Title: Whole-cell proteome of Streptococcus pyogenes MGAS10870 (emm3) in exponential growth (1 to 292 of 1168)

Group A Streptococcus strain MGAS10870, a serotype M3 clinical isolate from a soft tissue infection, was grown in Todd-Hewitt broth with yeast extract to exponential phase. Whole cells were lysed mechanically and their proteins measured by data-independent mass spectrometry. Proteins were identified against the reference proteome of MGAS315, a closely related M3 strain, so gene names follow that genome.

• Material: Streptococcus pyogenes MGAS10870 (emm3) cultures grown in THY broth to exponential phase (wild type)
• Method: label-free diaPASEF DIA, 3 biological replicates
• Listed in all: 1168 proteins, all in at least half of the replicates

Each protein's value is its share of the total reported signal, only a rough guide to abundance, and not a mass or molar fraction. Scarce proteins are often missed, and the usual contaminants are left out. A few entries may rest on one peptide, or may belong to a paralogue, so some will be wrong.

• emm3 Antiphagocytic M protein, type 3 | 66000 ppm
• sclB Collagen-like protein SclB | 52000 ppm
• fba Fructose-bisphosphate aldolase | 26000 ppm
• pgk Phosphoglycerate kinase | 24000 ppm
• gap Glyceraldehyde-3-phosphate dehydrogenase | 22000 ppm
• rplO Large ribosomal subunit protein uL15 | 19000 ppm
• scpA C5a peptidase | 18000 ppm
• eno Enolase | 15000 ppm
• rplL Large ribosomal subunit protein bL12 | 15000 ppm
• dnaK Chaperone protein DnaK | 15000 ppm
• rpsL Small ribosomal subunit protein uS12 | 13000 ppm
• groEL Chaperonin GroEL | 13000 ppm
• pyk Pyruvate kinase | 12000 ppm
• grab Protein G-related alpha 2M-bindingprotein | 11000 ppm
• rpmA Large ribosomal subunit protein bL27 | 11000 ppm
• tuf Elongation factor Tu | 11000 ppm
• rpsG Small ribosomal subunit protein uS7 | 11000 ppm
• rplB Large ribosomal subunit protein uL2 | 11000 ppm
• rpsD Small ribosomal subunit protein uS4 | 11000 ppm
• rplV Large ribosomal subunit protein uL22 | 9700 ppm
• acpP Acyl carrier protein | 9700 ppm
• gpmA 2,3-bisphosphoglycerate-dependent phosphoglycerate mutase | 9300 ppm
• rpsP Small ribosomal subunit protein bS16 | 9100 ppm
• pfkA ATP-dependent 6-phosphofructokinase | 8900 ppm
• rpsM Small ribosomal subunit protein uS13 | 8900 ppm
• rpsH Small ribosomal subunit protein uS8 | 8800 ppm
• rpsI Small ribosomal subunit protein uS9 | 8800 ppm
• frr Ribosome-recycling factor | 8700 ppm
• tsf Elongation factor Ts | 8300 ppm
• rplN Large ribosomal subunit protein uL14 | 8100 ppm
• rplX Large ribosomal subunit protein uL24 | 8000 ppm
• rpmJ Large ribosomal subunit protein bL36 | 8000 ppm
• rplD Large ribosomal subunit protein uL4 | 7800 ppm
• rplQ Large ribosomal subunit protein bL17 | 7800 ppm
• ptsH Phosphocarrier protein HPr | 7500 ppm
• rplK Large ribosomal subunit protein uL11 | 7500 ppm
• rpsO Small ribosomal subunit protein uS15 | 7300 ppm
• hup DNA-binding protein HU | 7000 ppm
• prtS Putative cell envelope proteinase | 6900 ppm
• rpsK Small ribosomal subunit protein uS11 | 6800 ppm
• rplR Large ribosomal subunit protein uL18 | 6800 ppm
• rplF Large ribosomal subunit protein uL6 | 6700 ppm
• tig Trigger factor | 6600 ppm
• rpsJ Small ribosomal subunit protein uS10 | 6500 ppm
• tpiA Triosephosphate isomerase | 6500 ppm
• ldh L-lactate dehydrogenase | 6400 ppm
• rplS Large ribosomal subunit protein bL19 | 6400 ppm
• rpsT Small ribosomal subunit protein bS20 | 6100 ppm
• rplM Large ribosomal subunit protein uL13 | 6000 ppm
• groES Co-chaperonin GroES | 5900 ppm
• rpsS Small ribosomal subunit protein uS19 | 5900 ppm
• SpyM3_0896 UPF0337 protein SpyM3_0896 | 5600 ppm
• ppaC Probable manganese-dependent inorganic pyrophosphatase | 5600 ppm
• rpsR Small ribosomal subunit protein bS18 | 5300 ppm
• rpmI Large ribosomal subunit protein bL35 | 5300 ppm
• rpmE2 Large ribosomal subunit protein bL31B | 5100 ppm
• rpsU Small ribosomal subunit protein bS21 | 5000 ppm
• rpmB Large ribosomal subunit protein bL28 | 5000 ppm
• SpyM3_0628 Putative ribosomal protein S1-like DNA-binding protein | 5000 ppm
• rplA Large ribosomal subunit protein uL1 | 4800 ppm
• rpsC Small ribosomal subunit protein uS3 | 4800 ppm
• rpmD Large ribosomal subunit protein uL30 | 4800 ppm
• rplE Large ribosomal subunit protein uL5 | 4600 ppm
• rplJ Large ribosomal subunit protein uL10 | 4400 ppm
• pepO Putative endopeptidase O | 4400 ppm
• slo Streptolysin O | 4400 ppm
• SpyM3_0633 DUF3042 domain-containing protein | 4300 ppm
• cysM Cysteine synthase | 4300 ppm
• ptsI Phosphoenolpyruvate-protein phosphotransferase | 4200 ppm
• SpyM3_0868 Putative ABC transporter (Lipoprotein) | 4100 ppm
• SpyM3_0895 Stress response regulator gls24 homolog | 4100 ppm
• pta Phosphate acetyltransferase | 4100 ppm
• rplU Large ribosomal subunit protein bL21 | 3900 ppm
• rpsB Small ribosomal subunit protein uS2 | 3800 ppm
• fus Elongation factor G | 3600 ppm
• rpmC Large ribosomal subunit protein uL29 | 3500 ppm
• gapN NADP-dependent glyceraldehyde-3-phosphate dehydrogenase | 3400 ppm
• rplP Large ribosomal subunit protein uL16 | 3300 ppm
• rpoA DNA-directed RNA polymerase subunit alpha | 3200 ppm
• atpA ATP synthase subunit alpha | 3200 ppm
• rpmF Large ribosomal subunit protein bL32 | 3000 ppm
• ssb Single-stranded DNA-binding protein | 2800 ppm
• cspA Major cold shock protein | 2700 ppm
• SpyM3_0231 Probable transcriptional regulatory protein SpyM3_0231 | 2700 ppm
• rpsZ Small ribosomal subunit protein uS14B | 2700 ppm
• nga Nicotine adenine dinucleotide glycohydrolase | 2600 ppm
• SpyM3_0897 Stress response regulator gls24 homolog | 2600 ppm
• tkt Transketolase | 2500 ppm
• rpsE Small ribosomal subunit protein uS5 | 2400 ppm
• manL PTS system mannose-specific EIIAB component | 2400 ppm
• acoB Putative acetoin dehydrogenase (TPP-dependent) beta chain | 2400 ppm
• SpyM3_1723 UPF0337 protein SpyM3_1723 | 2300 ppm
• SpyM3_0104 Protein F2 like fibronectin-binding protein | 2300 ppm
• greA Transcription elongation factor GreA | 2300 ppm
• deoB Phosphopentomutase | 2300 ppm
• rpsQ Small ribosomal subunit protein uS17 | 2300 ppm
• nox.1 NADH oxidase | 2200 ppm
• acoL Dihydrolipoyl dehydrogenase | 2000 ppm
• def Peptide deformylase | 2000 ppm
• rplC Large ribosomal subunit protein uL3 | 2000 ppm
• guaB Inosine-5'-monophosphate dehydrogenase | 2000 ppm
• ftsH ATP-dependent zinc metalloprotease FtsH | 2000 ppm
• rpmG3 Large ribosomal subunit protein bL33C | 2000 ppm
• acoC Dihydrolipoamide acetyltransferase component of pyruvate dehydrogenase complex | 2000 ppm
• oppA Oligopeptide permease | 1900 ppm
• dppA Surface lipoprotein DppA | 1900 ppm
• rpoC DNA-directed RNA polymerase subunit beta' | 1900 ppm
• clpP ATP-dependent Clp protease proteolytic subunit | 1800 ppm
• rpsF Small ribosomal subunit protein bS6 | 1800 ppm
• glnA Glutamine synthetase | 1800 ppm
• infA Translation initiation factor IF-1 | 1800 ppm
• rplT Large ribosomal subunit protein bL20 | 1700 ppm
• pgi Glucose-6-phosphate isomerase | 1700 ppm
• atpD ATP synthase subunit beta | 1700 ppm
• rplW Large ribosomal subunit protein uL23 | 1600 ppm
• efp Elongation factor P | 1600 ppm
• pepC Aminopeptidase | 1600 ppm
• SpyM3_0419 Transcriptional coactivator p15 (PC4) C-terminal domain-containing protein | 1600 ppm
• infC Translation initiation factor IF-3 | 1500 ppm
• SpyM3_0307 Uncharacterized protein | 1500 ppm
• glnQ Putative ABC transporter ATP-binding protein-glutamine transport | 1400 ppm
• fabG 3-oxoacyl-[acyl-carrier-protein] reductase | 1400 ppm
• rpoB DNA-directed RNA polymerase subunit beta | 1400 ppm
• prsA1 Foldase protein PrsA 1 | 1400 ppm
• glmM Phosphoglucosamine mutase | 1300 ppm
• secA Protein translocase subunit SecA | 1300 ppm
• trx.2 Thioredoxin | 1300 ppm
• glmS Glutamine--fructose-6-phosphate aminotransferase [isomerizing] | 1300 ppm
• rpoE Probable DNA-directed RNA polymerase subunit delta | 1300 ppm
• rmlD dTDP-4-dehydrorhamnose reductase | 1300 ppm
• upp Uracil phosphoribosyltransferase | 1300 ppm
• nox.2 Thioredoxin reductase | 1300 ppm
• SpyM3_0129 Streptococcal NAD glycohydrolase inhibitor | 1200 ppm
• apbA 2-dehydropantoate 2-reductase | 1200 ppm
• dltA D-alanine--D-alanyl carrier protein ligase | 1200 ppm
• hpt Hypoxanthine-guanine phosphoribosyltransferase | 1200 ppm
• pepN Aminopeptidase | 1200 ppm
• punA Purine nucleoside phosphorylase | 1100 ppm
• SpyM3_0811 Putative sortase | 1100 ppm
• prsA2 Foldase protein PrsA 2 | 1100 ppm
• SpyM3_0751 Putative dipeptidase | 1100 ppm
• SpyM3_0909 PhnA protein | 1100 ppm
• gltX Glutamate--tRNA ligase | 1100 ppm
• proS Proline--tRNA ligase | 1100 ppm
• csrR Transcriptional regulatory protein DltR | 1100 ppm
• ahpC Alkyl hydroperoxide reductase C | 1100 ppm
• SpyM3_1178 Elongation factor G | 1100 ppm
• grpE Protein GrpE | 1100 ppm
• dltC D-alanyl carrier protein | 1100 ppm
• thrS Threonine--tRNA ligase | 1100 ppm
• fruA Putative fructose-specific enzyme II | 1100 ppm
• glnP Putative glutamine ABC transporter, glutamine-binding protein/permease protein | 1100 ppm
• pepF Putative oligoendopeptidase F | 1000 ppm
• SpyM3_0627 Branched-chain amino acid aminotransferase | 1000 ppm
• SpyM3_0569 Putative surface antigen | 1000 ppm
• arcB Ornithine carbamoyltransferase, catabolic | 1000 ppm
• ftsZ Cell division protein FtsZ | 1000 ppm
• adk Adenylate kinase | 970 ppm
• SpyM3_0092 tRNA-binding domain-containing protein | 970 ppm
• eep Putative zinc metalloprotease SpyM3_1689 | 960 ppm
• pgmA Phosphoglucomutase | 960 ppm
• mapZ Mid-cell-anchored protein Z | 950 ppm
• pfl Formate acetyltransferase | 950 ppm
• alaS Alanine--tRNA ligase | 940 ppm
• pppL protein-serine/threonine phosphatase | 940 ppm
• SpyM3_1670 Secreted protein | 900 ppm
• rpsN Small ribosomal subunit protein uS14A | 900 ppm
• bcaT Branched-chain-amino-acid aminotransferase | 880 ppm
• infB Translation initiation factor IF-2 | 860 ppm
• argS Arginine--tRNA ligase | 860 ppm
• manN Putative mannose-specific phosphotransferase system component IID | 840 ppm
• SpyM3_1469 PepSY domain-containing protein | 840 ppm
• divIVA Putative cell-division initiation protein | 840 ppm
• pepT Peptidase T | 820 ppm
• degP Putative serine protease | 820 ppm
• ccpA Catabolite control protein A | 780 ppm
• rpoZ DNA-directed RNA polymerase subunit omega | 780 ppm
• SpyM3_0583 Ig protease IdeS domain-containing protein | 770 ppm
• glyQ Glycine--tRNA ligase alpha subunit | 750 ppm
• spi Signal peptidase I | 740 ppm
• SpyM3_0619 Putative ABC transporter (Binding protein) | 740 ppm
• rpmG2 Large ribosomal subunit protein bL33B | 740 ppm
• pcp Pyrrolidone-carboxylate peptidase | 730 ppm
• dpr Putative peroxide resistance protein | 730 ppm
• SpyM3_0261 UPF0154 protein SpyM3_0261 | 730 ppm
• glmU Bifunctional protein GlmU | 730 ppm
• arcA Arginine deiminase | 720 ppm
• SpyM3_1365 peptidylprolyl isomerase | 720 ppm
• rplI Large ribosomal subunit protein bL9 | 710 ppm
• SpyM3_0331 LysM domain-containing protein | 710 ppm
• SpyM3_0750 Putative NADH dehydrogenase | 700 ppm
• rmlC Putative dTDP-4-keto-6-deoxyglucose-3,5-epimerase | 700 ppm
• pepDA Probable dipeptidase A | 660 ppm
• speK Streptococcal pyrogenic exotoxin SpeK-phage-associated | 660 ppm
• map Methionine aminopeptidase | 660 ppm
• SpyM3_0152 Metallo-beta-lactamase domain-containing protein | 660 ppm
• atmA Putative amino acid ABC transport substrate-binding protein | 650 ppm
• SpyM3_0541 Sulfatase N-terminal domain-containing protein | 640 ppm
• malE Putative maltose/maltodextrin-binding protein | 630 ppm
• mnmA tRNA-specific 2-thiouridylase MnmA | 620 ppm
• guaA GMP synthase [glutamine-hydrolyzing] | 620 ppm
• purB Adenylosuccinate lyase | 620 ppm
• SpyM3_0784 Putative GTP pyrophosphokinase | 610 ppm
• gloA Aldoketomutase | 610 ppm
• rmlA Glucose-1-phosphate thymidylyltransferase | 600 ppm
• nusA Transcription termination/antitermination protein NusA | 600 ppm
• glyS Glycine--tRNA ligase beta subunit | 600 ppm
• obg GTPase Obg | 600 ppm
• mscL Large-conductance mechanosensitive channel | 590 ppm
• pnp Polyribonucleotide nucleotidyltransferase | 570 ppm
• mtsA Iron ABC transporter substrate-binding lipoprotein MtsA | 560 ppm
• hpf Ribosome hibernation promoting factor | 560 ppm
• SpyM3_1627 DhaL domain-containing protein | 550 ppm
• SpyM3_1860 Putative ABC transporter, ATP-binding protein | 540 ppm
• SpyM3_1165 DUF1827 domain-containing protein | 540 ppm
• fabK Probable nitronate monooxygenase | 540 ppm
• SpyM3_1848 DUF4115 domain-containing protein | 540 ppm
• SpyM3_0675 Uncharacterized protein | 530 ppm
• tyrS Tyrosine--tRNA ligase | 520 ppm
• SpyM3_1737 ABC transporter | 510 ppm
• SpyM3_0742 Putative phosphotransferase system (PTS) enzyme II component B | 510 ppm
• mltG Endolytic murein transglycosylase | 500 ppm
• rmlB dTDP-glucose 4,6-dehydratase | 500 ppm
• deaD.1 DEAD-box ATP-dependent RNA helicase CshA | 500 ppm
• SpyM3_0536 LysM domain-containing protein | 500 ppm
• SpyM3_0492 Putative transcriptional regulator | 490 ppm
• hasB UDP-glucose 6-dehydrogenase | 490 ppm
• argR Arginine repressor | 480 ppm
• ackA Acetate kinase | 480 ppm
• lppC Putative acid phosphatase | 480 ppm
• deoD2 Uridine phosphorylase | 480 ppm
• ychF Ribosome-binding ATPase YchF | 480 ppm
• fabF 3-oxoacyl-[acyl-carrier-protein] synthase 2 | 470 ppm
• metG Methionine--tRNA ligase | 470 ppm
• aspS Aspartate--tRNA ligase | 470 ppm
• prgA Putative surface exclusion protein | 470 ppm
• opuABC Putative glycine-betaine binding permease protein | 460 ppm
• SpyM3_0838 PASTA domain-containing protein | 450 ppm
• nrdE.1 Ribonucleoside-diphosphate reductase | 440 ppm
• lysS Lysine--tRNA ligase | 440 ppm
• dnaN Beta sliding clamp | 430 ppm
• pepB Putative oligopeptidase | 430 ppm
• pacL P-type Ca(2+) transporter | 430 ppm
• SpyM3_0666 lipoate--protein ligase | 430 ppm
• pepQ Putative Xaa-Pro dipeptidase | 430 ppm
• cypB Peptidyl-prolyl cis-trans isomerase | 430 ppm
• asnS Asparagine--tRNA ligase | 420 ppm
• acoA Putative acetoin dehydrogenase (TPP-dependent) alpha chain | 420 ppm
• ffh Signal recognition particle protein | 410 ppm
• SpyM3_0813 Uncharacterized protein | 410 ppm
• hasA Hyaluronan synthase | 410 ppm
• atpF ATP synthase subunit b | 400 ppm
• leuS Leucine--tRNA ligase | 400 ppm
• SpyM3_1834 CAAX amino protease family protein | 400 ppm
• cmk Cytidylate kinase | 400 ppm
• clpX ATP-dependent Clp protease ATP-binding subunit ClpX | 400 ppm
• speB Streptopain | 400 ppm
• SpyM3_1369 Serine/threonine-protein kinase StkP | 400 ppm
• SpyM3_0867 Putative sugar ABC transporter (ATP-binding protein) | 390 ppm
• sodA Superoxide dismutase [Mn] | 390 ppm
• cshB DEAD-box ATP-dependent RNA helicase CshB | 390 ppm
• polA.1 DNA polymerase I | 380 ppm
• rnj2 Ribonuclease J 2 | 380 ppm
• pyrD Putative dihydroorotate dehydrogenase A (fumarate) | 380 ppm
• valS Valine--tRNA ligase | 380 ppm
• SpyM3_0126 Putative ABC transporter | 370 ppm
• phaB Putative enoyl CoA hydratase | 370 ppm
• adh1 Alcohol dehydrogenase | 370 ppm
• deoC Deoxyribose-phosphate aldolase | 370 ppm
• gatA Glutamyl-tRNA(Gln) amidotransferase subunit A | 360 ppm
• apt Adenine phosphoribosyltransferase | 360 ppm
• folB Dihydroneopterin aldolase | 360 ppm
• hprK HPr kinase/phosphorylase | 360 ppm
• nusG Transcription termination/antitermination protein NusG | 360 ppm
• gpsB Cell cycle protein GpsB | 350 ppm
• ftsE Cell division ATP-binding protein FtsE | 340 ppm
• SpyM3_1021 UPF0371 protein SpyM3_1021 | 340 ppm
• adh2 Aldehyde-alcohol dehydrogenase | 340 ppm
• SpyM3_0857 Putative glycine cleavage system H protein | 340 ppm
• SpyM3_0360 Putative NAD(P)H-flavin oxidoreductase | 340 ppm
• hisS Histidine--tRNA ligase | 340 ppm
• SpyM3_0570 Pyridoxamine 5'-phosphate oxidase N-terminal domain-containing protein | 330 ppm
• dfp Phosphopantothenoylcysteine decarboxylase | 330 ppm
• yidC2 Membrane protein insertase YidC 2 | 330 ppm
• rpmH Large ribosomal subunit protein bL34 | 330 ppm
• pmi Mannose-6-phosphate isomerase | 330 ppm
• fabD Malonyl CoA-acyl carrier protein transacylase | 320 ppm
• atpC ATP synthase epsilon chain | 320 ppm
• gor Putative glutathione reductase | 320 ppm
• sepF Cell division protein SepF | 320 ppm
• SpyM3_1393 Nicotinate phosphoribosyltransferase | 320 ppm
• SpyM3_0563 RND efflux pump membrane fusion protein barrel-sandwich domain-containing protein | 320 ppm

The surface-anchored M3 protein and the collagen-like protein SclB lead the list, followed by glycolytic enzymes such as aldolase, phosphoglycerate kinase and GAPDH. Ribosomal proteins, elongation factors and the DnaK and GroEL chaperones fill much of the rest of the top, as expected for fast-growing cells. The C5a peptidase ScpA and the cell-envelope proteinase PrtS (SpyCEP) also rank high.